Title: Mouse spinal cord seven days after injury versus sham

Spinal cord tissue was collected from mice a week after a spinal cord injury and compared with cord from sham-operated mice by label-free mass spectrometry. By this stage astrocytes become reactive, macrophages and microglia clear debris, and new blood vessels form at the lesion.

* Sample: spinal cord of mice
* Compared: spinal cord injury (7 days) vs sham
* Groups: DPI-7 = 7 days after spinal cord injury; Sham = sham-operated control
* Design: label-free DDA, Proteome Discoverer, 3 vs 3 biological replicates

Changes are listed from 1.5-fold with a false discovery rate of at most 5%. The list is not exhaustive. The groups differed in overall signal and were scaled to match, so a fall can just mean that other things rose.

Of 884 proteins compared, 15 were higher and 3 lower in “DPI-7” than in “Sham”.

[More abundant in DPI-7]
gene	description	fold	replicates agreeing
Dync1li2	Cytoplasmic dynein 1 light intermediate chain 2	43×	3/3
Dhrs1	Dehydrogenase/reductase SDR family member 1	21×	3/3
Ezr	Ezrin	16×	3/3
Gc	Vitamin D-binding protein	14×	3/3
Ftl1	Ferritin light chain 1	10×	3/3
Flna	Filamin-A	9×	3/3
Pdia4	Protein disulfide-isomerase A4	7.9×	3/3
Apoe	Apolipoprotein E	5.6×	3/3
Hspb1	Heat shock protein beta-1	4.7×	3/3
Gpd1	Glycerol-3-phosphate dehydrogenase [NAD(+)], cytoplasmic	4×	3/3
Serpina1d	Alpha-1-antitrypsin 1-4	4×	3/3
Vim	Vimentin	3.5×	3/3
Ctsd	Cathepsin D	3.3×	3/3

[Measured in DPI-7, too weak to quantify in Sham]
gene	protein	replicates detected
Pdia6	Protein disulfide-isomerase A6	3/3
Hnrnpf	Heterogeneous nuclear ribonucleoprotein F	3/3

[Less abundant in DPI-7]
gene	name	fold	replicates agreeing
Tuba4a	Tubulin alpha-4A chain	3.1×	3/3

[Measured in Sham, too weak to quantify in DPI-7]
gene name	protein	replicates detected
Nedd8	Ubiquitin-like protein NEDD8	3/3
Cox7a2l	Cytochrome c oxidase subunit 7A2-like, mitochondrial	3/3

Vimentin, ferritin light chain, apolipoprotein E, cathepsin D and Hspb1 rise, a pattern typical of reactive astrocytes and lipid- and iron-laden macrophages in the lesion. Filamin-A and ezrin also increase, in line with cytoskeletal remodelling by activated and migrating cells.